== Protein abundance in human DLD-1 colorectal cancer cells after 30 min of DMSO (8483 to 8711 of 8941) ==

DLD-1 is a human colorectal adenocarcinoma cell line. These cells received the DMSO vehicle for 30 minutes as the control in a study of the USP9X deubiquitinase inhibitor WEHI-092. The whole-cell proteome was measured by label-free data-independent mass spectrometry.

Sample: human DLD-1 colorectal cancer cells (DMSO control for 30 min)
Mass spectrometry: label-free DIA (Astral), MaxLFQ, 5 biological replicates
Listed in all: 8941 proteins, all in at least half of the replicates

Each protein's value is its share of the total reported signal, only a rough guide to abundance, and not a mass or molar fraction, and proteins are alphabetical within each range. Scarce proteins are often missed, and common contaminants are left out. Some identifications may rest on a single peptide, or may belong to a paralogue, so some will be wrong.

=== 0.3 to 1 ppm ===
Gene name,Protein name
ABCC10,ATP-binding cassette sub-family C member 10
ABHD13,Protein ABHD13
ADAM22,Disintegrin and metalloproteinase domain-containing protein 22
ADIPOR1,Adiponectin receptor protein 1
AKAP7,A-kinase anchor protein 7 isoform gamma
ANKS6,Ankyrin repeat and SAM domain-containing protein 6
AREL1,Apoptosis-resistant E3 ubiquitin protein ligase 1
ARHGAP39,Rho GTPase-activating protein 39
ARHGEF3,Rho guanine nucleotide exchange factor 3
ARID3A,AT-rich interactive domain-containing protein 3A
ASB3,Ankyrin repeat and SOCS box protein 3
ASH1L,Histone-lysine N-methyltransferase ASH1L
ATAD2B,ATPase family AAA domain-containing protein 2B
ATG10,Ubiquitin-like-conjugating enzyme ATG10
ATP13A2,Polyamine-transporting ATPase 13A2
B3GNT5,"Lactosylceramide 1,3-N-acetyl-beta-D-glucosaminyltransferase"
BBC3,"Bcl-2-binding component 3, isoforms 1/2"
BCDIN3D,RNA 5'-monophosphate methyltransferase
BDP1,Transcription factor TFIIIB component B'' homolog
BHMT,Betaine--homocysteine S-methyltransferase 1
BICDL2,BICD family-like cargo adapter 2
BICRAL,BRD4-interacting chromatin-remodeling complex-associated protein-like
BMP1,Bone morphogenetic protein 1
BNIP3,BCL2/adenovirus E1B 19 kDa protein-interacting protein 3
C1orf159,Uncharacterized protein C1orf159
C1orf21,Uncharacterized protein C1orf21
C1RL,Complement C1r subcomponent-like protein
C9orf152,Uncharacterized protein C9orf152
CCDC71,Coiled-coil domain-containing protein 71
CCDC88A,Girdin
CD109,CD109 antigen
CDH5,Cadherin-5
CDK10,Cyclin-dependent kinase 10
CDKN2B,Cyclin-dependent kinase 4 inhibitor B
CELSR2,Cadherin EGF LAG seven-pass G-type receptor 2
CEP112,Centrosomal protein of 112 kDa
CEP120,Centrosomal protein of 120 kDa
CEP164,Centrosomal protein of 164 kDa
CHPT1,Cholinephosphotransferase 1
CLDN12,Claudin-12
CLSTN3,Calsyntenin-3
CNKSR3,Connector enhancer of kinase suppressor of ras 3
COA8,Cytochrome c oxidase assembly factor 8
CRACDL,CRACD-like protein
CRACR2B,EF-hand calcium-binding domain-containing protein 4A
CUEDC1,CUE domain-containing protein 1
CUL9,Cullin-9
DBF4,Protein DBF4 homolog A
DENND5B,DENN domain-containing protein 5B
DIPK2A,Divergent protein kinase domain 2A
DNMT3B,DNA (cytosine-5)-methyltransferase 3B
DPYS,Dihydropyrimidinase
DYNLT2B,Dynein light chain Tctex-type protein 2B
EID2,EP300-interacting inhibitor of differentiation 2
ELFN2,Protein phosphatase 1 regulatory subunit 29
ELOVL6,Very long chain fatty acid elongase 6
EREG,Proepiregulin
EXTL3,Exostosin-like 3
FAM193B,Protein FAM193B
FANCL,E3 ubiquitin-protein ligase FANCL
FBXL4,F-box/LRR-repeat protein 4
FBXW7,F-box/WD repeat-containing protein 7
FMN1,Formin-1
FOXC1,Forkhead box protein C1
FOXM1,Forkhead box protein M1
FRS2,Fibroblast growth factor receptor substrate 2
FUT10,GDP-fucose protein O-fucosyltransferase 3
FYN,Tyrosine-protein kinase Fyn
FZD1,Frizzled-1
GAS2L1,GAS2-like protein 1
GAS2L3,GAS2-like protein 3
GK5,Glycerol kinase 5
GPANK1,G patch domain and ankyrin repeat-containing protein 1
GPX4,Phospholipid hydroperoxide glutathione peroxidase GPX4
GRHL1,Grainyhead-like protein 1 homolog
GSDMA,Gasdermin-A
GSTO2,Glutathione S-transferase omega-2
HDAC5,Histone deacetylase 5
HEMK1,MTRF1L release factor glutamine methyltransferase
HERC3,Probable E3 ubiquitin-protein ligase HERC3
HINFP,Histone H4 transcription factor
HIPK1,Homeodomain-interacting protein kinase 1
HNF4A,Hepatocyte nuclear factor 4-alpha
HSPA12B,Heat shock 70 kDa protein 12B
HYLS1,Centriolar and ciliogenesis-associated protein HYLS1
IL17RB,Interleukin-17 receptor B
IPP,Actin-binding protein IPP
KAT6B,Histone acetyltransferase KAT6B
KDELR2,ER lumen protein-retaining receptor 2
KDM7A,Lysine-specific demethylase 7A
KIAA1549,UPF0606 protein KIAA1549
KLHL12,Kelch-like protein 12
KLHL24,Kelch-like protein 24
KRCC1,Lysine-rich coiled-coil protein 1
LAMA4,Laminin subunit alpha-4
LIAT1,Protein LIAT1
LMLN,Leishmanolysin-like peptidase
LOX,Protein-lysine 6-oxidase
LRRN1,Leucine-rich repeat neuronal protein 1
LYRM1,LYR motif-containing protein 1
MAP1A,Microtubule-associated protein 1A
MCM10,Protein MCM10 homolog
MCTP2,Multiple C2 and transmembrane domain-containing protein 2
MEF2A,Myocyte-specific enhancer factor 2A
METTL21A,Protein N-lysine methyltransferase METTL21A
MID2,Probable E3 ubiquitin-protein ligase MID2
MLF1,Myeloid leukemia factor 1
MOCS1,Molybdenum cofactor biosynthesis protein 1
MRNIP,MRN complex-interacting protein
MSL3,MSL complex subunit 3
MST1,Hepatocyte growth factor-like protein
MT1A,Metallothionein-1A
MTRF1,"Peptide chain release factor 1, mitochondrial"
NAPEPLD,N-acyl-phosphatidylethanolamine-hydrolyzing phospholipase D
NEIL1,Endonuclease 8-like 1
NEK3,Serine/threonine-protein kinase Nek3
NHS,Actin remodeling regulator NHS
ODC1,Ornithine decarboxylase
PCGF5,Polycomb group RING finger protein 5
PCSK6,Proprotein convertase subtilisin/kexin type 6
PEX11G,Peroxisomal membrane protein 11C
PI15,Peptidase inhibitor 15
PLEKHN1,Pleckstrin homology domain-containing family N member 1
PLK4,Serine/threonine-protein kinase PLK4
PPP1R15B,Protein phosphatase 1 regulatory subunit 15B
PPP2R5B,Serine/threonine-protein phosphatase 2A 56 kDa regulatory subunit beta isoform
PRDM4,PR domain zinc finger protein 4
PRICKLE1,Prickle-like protein 1
PRICKLE3,Prickle planar cell polarity protein 3
PRPF40B,Pre-mRNA-processing factor 40 homolog B
PTTG1,Securin
RAB36,Ras-related protein Rab-36
RAD51D,DNA repair protein RAD51 homolog 4
RANBP17,Ran-binding protein 17
RBM18,Probable RNA-binding protein 18
REXO1,RNA exonuclease 1 homolog
RFX2,DNA-binding protein RFX2
RFX3,Transcription factor RFX3
RGS12,Regulator of G-protein signaling 12
RGS18,Regulator of G-protein signaling 18
RNPEPL1,Aminopeptidase RNPEPL1
ROR1,Inactive tyrosine-protein kinase transmembrane receptor ROR1
RSAD1,"Radical S-adenosyl methionine domain-containing protein 1, mitochondrial"
RYK,Tyrosine-protein kinase RYK
SCLT1,Sodium channel and clathrin linker 1
SDHAF1,"Succinate dehydrogenase assembly factor 1, mitochondrial"
SDR16C5,Epidermal retinol dehydrogenase 2
SFXN5,Sideroflexin-5
SGO2,Shugoshin 2
SH2B3,SH2B adapter protein 3
SHBG,Sex hormone-binding globulin
SIMC1,SUMO-interacting motif-containing protein 1
SLC16A2,Monocarboxylate transporter 8
SLC25A30,Kidney mitochondrial carrier protein 1
SLC25A33,Solute carrier family 25 member 33
SLC37A3,Sugar phosphate exchanger 3
SLC45A4,Solute carrier family 45 member 4
SLC9B2,Sodium/hydrogen exchanger 9B2
SMIM10L1,Small integral membrane protein 10-like protein 1
SNTG1,Gamma-1-syntrophin
SP140L,Nuclear body protein SP140-like protein
SPPL3,Signal peptide peptidase-like 3
SPRED2,"Sprouty-related, EVH1 domain-containing protein 2"
SYDE2,Rho GTPase-activating protein SYDE2
SZT2,KICSTOR complex protein SZT2
TAF1D,TATA box-binding protein-associated factor RNA polymerase I subunit D
TASP1,Threonine aspartase 1
TENT2,Poly(A) RNA polymerase GLD2
TINAGL1,Tubulointerstitial nephritis antigen-like
TMEM101,Transmembrane protein 101
TMEM175,Endosomal/lysosomal proton channel TMEM175
TMEM184A,Transmembrane protein 184A
TMEM54,Transmembrane protein 54
TRAF3IP2,E3 ubiquitin ligase TRAF3IP2
TRIM23,E3 ubiquitin-protein ligase TRIM23
TRMT2B,tRNA (uracil-5-)-methyltransferase homolog B
TTC3,E3 ubiquitin-protein ligase TTC3
TTC7B,Tetratricopeptide repeat protein 7B
UBE2W,Ubiquitin-conjugating enzyme E2 W
UBE3D,E3 ubiquitin-protein ligase E3D
UBOX5,RING finger protein 37
USP12,Ubiquitin carboxyl-terminal hydrolase 12
VWA1,von Willebrand factor A domain-containing protein 1
WBP1L,WW domain binding protein 1-like
WHR1,Winged helix repair factor 1
ZBTB17,Zinc finger and BTB domain-containing protein 17
ZBTB43,Zinc finger and BTB domain-containing protein 43
ZBTB49,Zinc finger and BTB domain-containing protein 49
ZC3H3,Zinc finger CCCH domain-containing protein 3
ZDHHC14,Palmitoyltransferase ZDHHC14
ZNF142,Zinc finger protein 142
ZNF160,Zinc finger protein 160
ZNF165,Zinc finger protein 165
ZNF189,Zinc finger protein 189
ZNF267,Zinc finger protein 267
ZNF275,Zinc finger protein 275
ZNF319,Zinc finger protein 319
ZNF468,Zinc finger protein 468
ZNF496,Zinc finger protein 496
ZNF557,Zinc finger protein 557
ZNF566,Zinc finger protein 566
ZNF583,Zinc finger protein 583
ZNF587,Zinc finger protein 587
ZNF688,Zinc finger protein 688
ZNF710,Zinc finger protein 710
ZNF780A,Zinc finger protein 780A
ZNF791,Zinc finger protein 791
ZUP1,Zinc finger-containing ubiquitin peptidase 1

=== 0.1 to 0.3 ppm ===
Gene name,Protein
ALDOB,Fructose-bisphosphate aldolase B
BLTP1,Bridge-like lipid transfer protein family member 1
BRME1,Break repair meiotic recombinase recruitment factor 1
CENPW,Centromere protein W
COCH,Cochlin
HOXA10,Homeobox protein Hox-A10
KMT5B,Histone-lysine N-methyltransferase KMT5B
MBOAT1,Membrane-bound glycerophospholipid O-acyltransferase 1
NLRP7,"NACHT, LRR and PYD domains-containing protein 7"
NPHP4,Nephrocystin-4
RELT,Tumor necrosis factor receptor superfamily member 19L
RIC1,Guanine nucleotide exchange factor subunit RIC1
SHPRH,E3 ubiquitin-protein ligase SHPRH
SLX4,Structure-specific endonuclease subunit SLX4
SNAPC4,snRNA-activating protein complex subunit 4
STARD13,StAR-related lipid transfer protein 13
TMEM221,Transmembrane protein 221
TTLL5,Tubulin polyglutamylase TTLL5
ZBTB12,Zinc finger and BTB domain-containing protein 12
ZC3H12C,Probable ribonuclease ZC3H12C
ZMAT5,Zinc finger matrin-type protein 5